Title: Caenorhabditis elegans Importin N-terminal domain-containing protein (imb-3)

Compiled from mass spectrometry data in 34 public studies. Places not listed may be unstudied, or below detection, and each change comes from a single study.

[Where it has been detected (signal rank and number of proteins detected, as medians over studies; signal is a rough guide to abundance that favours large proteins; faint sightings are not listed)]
- larva | rank 97 of 3300 (1 study)
- embryo | rank 92 of 1900 (1 study)
- dauer larva | rank 150 of 3100 (1 study)
- whole animal | rank 200 of 4700 (4 studies, 90 to 220)
- young adult | rank 170 of 3000 (4 studies, 40 to 290)
- L4 larva | rank 150 of 1700 (1 study)
- whole body | rank 220 of 3300 (8 studies, middle half 140 to 260)
- gonad | rank 210 of 2500 (1 study)
- whole organism | rank 320 of 3800 (7 studies, 140 to 450)
- adult worm | rank 260 of 2100 (1 study)
- intestine | rank 290 of 2100 (1 study)
- whole worm | rank 370 of 1400 (1 study)
- germline | rank 280 of 720 (1 study)

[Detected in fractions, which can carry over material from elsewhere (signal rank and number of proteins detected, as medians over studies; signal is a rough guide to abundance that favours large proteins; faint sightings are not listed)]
- whole animal, insoluble fraction | rank 160 of 3900 (1 study)
- whole-animal lysate, insoluble fraction | rank 170 of 2700 (1 study)
- whole-animal lysate, soluble fraction | rank 400 of 4000 (1 study)
- whole animal, polysomes | rank 390 of 2900 (1 study)

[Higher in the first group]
- L3 larvae (exiting dauer) vs dauer larvae — whole daf-2(e1370) mutant Caenorhabditis elegans larvae — 1.7-fold (n=3)

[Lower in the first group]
- UV-B (60 mJ/cm2, 6 h) vs mock treatment — whole L1 larvae of Caenorhabditis elegans (wild type N2) — 1.5-fold (n=5)
- UV-B (60 mJ/cm2, 6 h) vs mock treatment — whole L1 larvae of Caenorhabditis elegans lin-52(n771) mutants — 1.5-fold (n=5)
- day 6 vs day 0, wild type — insoluble protein aggregates from Caenorhabditis elegans — 1.7-fold (n=3)
- daf-2(e1370) vs wild type, both at day 15 of adulthood — whole adult C. elegans worms — 1.5-fold (n=4)
- adult day 12 vs adult day 2, both control RNAi — whole adult Caenorhabditis elegans worms fed E. coli HT115 — 1.5-fold (n=5)

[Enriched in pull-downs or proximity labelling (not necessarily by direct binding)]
- TurboID::NPP-14 pull-down vs TurboID::PIE-1 3'UTR control — TurboID proximity-labelling pull-downs from adult Caenorhabditis elegans — 3.6-fold (n=3)
- ENDU-2::EGFP pull-down vs control pull-down — anti-GFP immunoprecipitates from Caenorhabditis elegans animals — 10-fold (n=2)

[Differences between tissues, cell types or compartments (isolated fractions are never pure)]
- gonad vs intestine — Caenorhabditis elegans — 3.4-fold higher (n=3)